G1/S-specific cyclin-D3 (CCND3), Homo sapiens

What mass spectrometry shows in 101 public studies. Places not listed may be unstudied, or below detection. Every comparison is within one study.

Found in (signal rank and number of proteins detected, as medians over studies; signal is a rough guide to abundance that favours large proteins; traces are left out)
- myotubes — rank 1400 of 2100 (1 study)
- 2-cell embryo — rank 2400 of 6100 (1 study)
- vertebra bone marrow — rank 2400 of 5400 (1 study)
- KBM-7 cells — rank 2900 of 7500 (1 study)
- HAP1 cells — rank 2800 of 7100 (10 studies, middle half 2600 to 3900)
- Burkitt lymphoma tumor — rank 2400 of 4900 (1 study)
- MO3.13 cells — rank 2000 of 3200 (1 study)
- A549 cells (Homo sapiens with Influenza B virus) — rank 3100 of 5300 (1 study)
- AML cells — rank 3300 of 5700 (1 study)
- U937 cells — rank 3600 of 6800 (2 studies, 3200 to 4000)
- Jurkat cells — rank 3700 of 7200 (6 studies, 2200 to 5400)
- CD8+ CAR-T cells — rank 3500 of 6400 (1 study)
- U1 cells (Homo sapiens with Human immunodeficiency virus 1) — rank 3600 of 6400 (1 study)
- luminal progenitor cells — rank 3400 of 5800 (1 study)
- A549 cells — rank 3900 of 7300 (5 studies, 3000 to 4700)
- MRC-5 cells — rank 3600 of 5900 (1 study)
- A375 cells — rank 3700 of 6100 (1 study)
- A549 cells (Homo sapiens with Simian adenovirus Y25 with Severe acute respiratory syndrome coronavirus 2) — rank 3800 of 6400 (1 study)
- NALM-6 cells — rank 4400 of 8100 (1 study)
- MRC-5 cells (Homo sapiens with Simian adenovirus Y25 with Severe acute respiratory syndrome coronavirus 2) — rank 3800 of 5900 (1 study)
- A549-ACE2 cells — rank 3900 of 6300 (1 study)
- A549 cells (Homo sapiens with Influenza A virus) — rank 4300 of 7300 (2 studies, 3000 to 5500)
- H460 cells — rank 4200 of 6500 (1 study)
- MDA-MB-231 cells — rank 4600 of 7900 (4 studies, 3300 to 5700)
- THP-1 cells — rank 4000 of 5900 (1 study)
- MV4-11 cells — rank 4500 of 7400 (1 study)
- MCF7 cells — rank 4900 of 8400 (4 studies, 4000 to 5500)
- K562 cells — rank 5000 of 8100 (5 studies, 4400 to 5700)
- lymphoma cell lines — rank 5400 of 9100 (1 study)
- RD cells — rank 5100 of 7700 (2 studies, 3300 to 6800)
- RKO cells — rank 5000 of 7300 (1 study)
- cholangiocytes — rank 5200 of 7500 (1 study)
- 1321N1 cells — rank 6400 of 11000 (1 study)
- U2OS cells — rank 5900 of 8700 (1 study)
- LNCaP cells — rank 6100 of 8800 (1 study)
- SK-MEL-28 cells — rank 7100 of 11000 (1 study)

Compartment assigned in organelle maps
- nucleus — NCI-H1568 cells, NCI-H1975 cells

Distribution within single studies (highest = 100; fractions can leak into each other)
- haematopoietic and lymphoid cancer cell lines 100, soft tissue cancer cell lines 65, kidney cancer cell lines 60, central nervous system cancer cell lines 51, down to thyroid cancer cells 24
- LCC2 cells 100, HCC1937 cells 66, MCF7 cells 59, SK-BR-3 cells 48, down to HCC1569 cells 28
- MCF7 cells 100, HCC1419 cells 80, T47D cells 79, BT-20 cells 53, down to SUM149PT cells 29
- SUM185PE cells 100, HCC1937 cells 83, MDA-MB-453 cells 75, HCC2157 cells 71, down to MDA-MB-468 cells 41
- SEM cells 100, Kasumi-10 cells 72, KOPN-8 cells 68, MOLT-3 cells 66, down to COG-LL-356h cells 27

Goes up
- bleomycin (60 ug/mL, 72 h) vs DMSO control, in human A549 lung adenocarcinoma cells: 2.9× (n=5)
- DZNep vs vehicle, mock-infected, in human A549-ACE2 cells: quantified only in mock DZNep (n=4)
- quiescent (G0) vs cycling (G1), in human acute myeloid leukemia cells sorted by cell-cycle state: 3.4× (n=3)
- TGS1 knockdown vs control shRNA, in human acute myeloid leukaemia cells: 1.6× (n=3)
- 20 µM E2 vs untreated, in human BT474 breast cancer cells: 1.6× (n=4)
- covalent PIN1 inhibitor CL41 vs DMSO, in cultured human cells: 2× (n=2)
- covalent PIN1 inhibitor CL71 vs DMSO, in cultured human cells: 2× (n=2)
- WEHI-092 (10 µM, 6 h) vs DMSO, in human DLD-1 colorectal cancer cells: 1.7× (n=5)
- WEHI-092 (6 h) vs DMSO, in human DLD-1 colorectal adenocarcinoma cells: 1.7× (n=5)
- embryoid body differentiation vs undifferentiated stem cells, in embryoid bodies differentiated from human HS980 embryonic stem cells vs human HS980 embryonic stem cells: 1.6× (n=3)
- late basophilic stage vs proerythroblast/early basophilic stage, in FACS-sorted erythroid cells from in vitro differentiation of human CD34+ hematopoietic stem and progenitor cells: 2.6× (n=4)
- 5 µM FRB44 vs untreated, in patient-derived GNS166 glioma stem cells cultured as adherent neural stem cell cultures: 2.5× (n=4)
- 5 µM FRB56 vs untreated, in patient-derived GNS166 glioma stem cells cultured as adherent neural stem cell cultures: 3× (n=4)
- YRDC knockdown vs control knockdown, both in high threonine medium, in human GSC456 glioblastoma stem cells: 1.5× (n=4)
- gefitinib-resistant HCC827/GR vs parental HCC827, in human HCC827 lung adenocarcinoma cells: 2.3× (n=3)
- BRG1 knockout after 8 months vs early time point, in human HCT116 colorectal cancer cells: 1.5× (n=2)
- auxin-induced UPF1 depletion (24 h) vs DMSO, in human HCT116 cells with auxin-inducible degron-tagged UPF1: 1.5× (n=4)
- MLN4924 (2 µM, 6 h) vs DMSO, in human HEK293T cells: quantified only in MLN4924 6 h (n=3)
- MLN4924 (2 µM, 24 h) vs DMSO, in human HEK293T cells: quantified only in MLN4924 24 h (n=3)
- day 11 vs day 7 of culture, in human hematopoietic stem cells cultured ex vivo: quantified only in Day 11 (n=4)
- elesclomol with CuCl2 vs vehicle (DMSO), in human HT-1080 fibrosarcoma cells: 2.5× (n=3)
- 6 h (S phase) vs 0 h after release from palbociclib arrest, in human hTERT-RPE-1 cells synchronised with palbociclib: 1.7× (n=2)
- replicative senescent vs proliferative, both ATP-supplemented, in NP-40-insoluble fraction of human IMR90 lung fibroblasts: 1.8× (n=4)
- replicative senescent vs proliferative, in NP-40-soluble fraction of human IMR90 lung fibroblasts: 2.7× (n=4)
- replicative senescent vs proliferative, in total lysate of human IMR90 lung fibroblasts: 1.8× (n=4)
- Inflachromene (5 days) vs untreated, in proliferative early-passage human IMR90 lung fibroblasts: 2.3× (n=3)
- replicative senescence vs proliferative cells, in human IMR90 lung fibroblasts: 1.7× (n=4)
- 8 uM Bortezomib (4 h) vs untreated, proliferative cells, in human IMR90 lung fibroblasts: 2× (n=4)
- 8 uM Bortezomib (4 h) vs untreated, senescent cells, in human IMR90 lung fibroblasts: 1.8× (n=4)
- iPSC-derived endothelial cells (day 21) vs undifferentiated iPSCs, in human iPSC-derived endothelial cells vs human induced pluripotent stem cells: quantified only in iEC (n=3)
- day 17 of differentiation vs day 0, in human induced pluripotent stem cells differentiated into keratinocytes in culture: quantified only in Day 17 (n=5)
- erdafitinib-resistant vs parental, in human JMSU1 bladder cancer cells: 4.8× (n=3)
- PMA vs untreated, in SNORD91A-inactivated cells, in human K562 cells with SNORD91A gene inactivated: quantified only in SNORD91A KO PMA (n=4)
- differentiation day 2 (48 h) vs proliferating myoblasts (day -1), in immortalized human KM155C25 skeletal muscle satellite cells: 1.5× (n=3)
- doxycycline-induced expanded PABPN1 (Ala16) vs vehicle, in cytosolic fraction of human MB135 myoblasts with inducible PABPN1 Ala16: 2.4× (n=3)
- cisplatin-resistant vs cisplatin-sensitive, in human MDA-MB-231 triple-negative breast cancer cells: 1.8× (n=3)
- palbociclib (7 days) vs DMSO, in serum-containing medium, in human MDA-MB-231 breast cancer cells: 1.6× (n=2)
- KANSL2 overexpression vs empty-vector control, in human NCI-H929 multiple myeloma cells: 1.3× (n=4)
- 5 uM brequinar (24 h) vs DMSO, in human PaTu-8902 pancreatic cancer cells: 1.8× (n=3)
- 500 nM brequinar (7 days) vs DMSO, in human PaTu-8902 pancreatic cancer cells: 1.8× (n=3)
- 5 uM brequinar (7 days) vs DMSO, in human PaTu-8902 pancreatic cancer cells: 1.6× (n=3)
- 5 uM brequinar (24 h) vs DMSO, in human PaTu-8988T pancreatic cancer cells: 2.2× (n=3)
- rosiglitazone vs DMSO (8 days), in in vitro differentiated human SGBS adipocytes: 1.6× (n=3)
- DYRK1A inhibitor SM13797 (12 h) vs DMSO, in human THP-1 cells: 2.2× (n=3)
- DYRK1A inhibitor SM13797 (24 h) vs DMSO, in human THP-1 cells: 2.4× (n=3)
- olaparib vs DMSO, both ARH3 knockout with 90 min H2O2, in chromatin fraction of human U2OS ARH3 knockout cells: 3.7× (n=4)
- EL133 vs DMSO, in human U2OS cells: 2.2× (n=4)
- EL133 vs Bardoxolone, in human U2OS cells: 1.6× (n=4)

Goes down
- PR8 wild-type influenza A virus infection vs mock, in human A549 cells: quantified only in mock (n=6)
- influenza A virus infection (18 h) vs mock, in human A549 cells: 2× (n=3)
- tubercidin vs DMSO, SARS-CoV-2 infected, in human A549-ACE2 cells: 1.6× (n=4)
- SARS-CoV-2 infection (24 h) vs uninfected, in human A549-ACE2 cells: 1.9× (n=2)
- FBL knockdown vs scrambled control, 96 h, in cultured human cells: 1.5× (n=3)
- orthochromatic stage vs polychromatophilic stage, in FACS-sorted erythroid cells from in vitro differentiation of human CD34+ hematopoietic stem and progenitor cells: 2.3× (n=4)
- DMAG-17 (3 days) vs untreated, in proliferative early-passage human IMR90 lung fibroblasts: 1.7× (n=3)
- serum starvation (0.01% FBS, 1 day) vs complete medium, in proliferative early-passage human IMR90 lung fibroblasts: 2.3× (n=3)
- passage 0 vs day 17 of differentiation, in human induced pluripotent stem cells differentiated into keratinocytes in culture: 1.9× (n=5)
- differentiation day 1 (24 h) vs proliferating myoblasts (day -1), in immortalized human KM155C25 skeletal muscle satellite cells: 1.8× (n=3)
- compound T (48 h) vs DMSO, in human LNCaP cells: 3× (n=3)
- palbociclib (24 h) vs DMSO, in human MM.1S multiple myeloma cells: 2.3× (n=2)
- YKL-06-102 (24 h) vs DMSO, in human MM.1S multiple myeloma cells: 2.2× (n=2)
- IFN-γ (24 h) vs no IFN-γ, both with negative control siRNA, in human NCI-H1944 lung adenocarcinoma cells: 1.5× (n=3)
- IFN-γ (48 h) vs no IFN-γ, both with negative control siRNA, in human NCI-H1944 lung adenocarcinoma cells: 1.7× (n=3)
- IFN-γ (24 h) vs no IFN-γ, both with PTP4A1 siRNA, in human NCI-H1944 lung adenocarcinoma cells: 3.2× (n=3)
- IFN-γ (48 h) vs no IFN-γ, both with PTP4A1 siRNA, in human NCI-H1944 lung adenocarcinoma cells: 2.6× (n=3)
- compound T (48 h) vs DMSO, in human NCI-H660 cells: quantified only in H660 DMSO (n=3)
- DOT1L inhibitor plus EZH2 inhibitor vs DMSO, in human OCI-Ly18 diffuse large B cell lymphoma cells: 2.2× (n=4)
- CTCF degradation by IAA (48 h) vs untreated, in human SEM B-cell acute lymphoblastic leukemia cells carrying an auxin-inducible degron on CTCF: 1.6× (n=3)
- differentiation for 10 days vs undifferentiated, wild type, in human SH-SY5Y neuroblastoma cells: 2.4× (n=3)
- DOT1L inhibitor plus EZH2 inhibitor vs DMSO, in human SU-DHL-6 diffuse large B cell lymphoma cells: 1.9× (n=4)
- hypoxia vs normoxia, both at pH 7.4, in human SW1222 colorectal cancer cells: 2.8× (n=3)
- temozolomide for 6 days vs untreated, in human U251 glioblastoma cells under continuous temozolomide treatment: 3.1× (n=5)
- DON plus prostratin vs untreated, in human U937 promonocytic cells: 1.4× (n=3)

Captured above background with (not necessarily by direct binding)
- 3xFLAG-AMBRA1 pull-down vs 3xFLAG alone, both with pevonedistat, in anti-FLAG pull-downs from human BT-16 atypical teratoid rhabdoid tumor cells: 2.8× (n=5)
- 3xFLAG-AMBRA1 pull-down vs 3xFLAG alone, both with pevonedistat, in anti-FLAG pull-downs from human CHLA-266 atypical teratoid rhabdoid tumor cells: 2.2× (n=5)

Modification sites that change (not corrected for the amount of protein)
- T283 phosphorylation (P30281): DYRK1B-SFB overexpression (doxycycline, 36 h) vs DYRK1B control line, in human RPE1 epithelial cells: 1.4× lower (n=2)